Pseudomonas putida PP_4863 (Branched-chain amino acid ABC transporter, ATP-binding protein)

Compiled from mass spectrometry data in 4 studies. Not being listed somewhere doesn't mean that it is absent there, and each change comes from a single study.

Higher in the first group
- fleQ deletion vs parent strain, in engineered Pseudomonas putida KT2440 strain 2162 cells: 4x (n=4)
- gacA deletion vs parent strain, in engineered Pseudomonas putida KT2440 strain 2162 cells: 68x (n=4)
- acetate vs glucose as carbon source, in Pseudomonas putida KT2440 wild-type strain cultures: quantified only in WT acetate (n=3)
- CRISPRi of PP_0813, PP_0814 vs control strain, in Pseudomonas putida KT2440 isoprenol-producing CRISPRi strains: 3.2x (n=3)
- CRISPRi of PP_0813, PP_0815, PP_1317 vs control strain, in Pseudomonas putida KT2440 isoprenol-producing CRISPRi strains: 3.5x (n=3)

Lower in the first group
- high sugar mixture vs glucose minimal medium, evolved strain LSM1, in cells of engineered Pseudomonas putida KT2440 strains: 3.8x (n=4)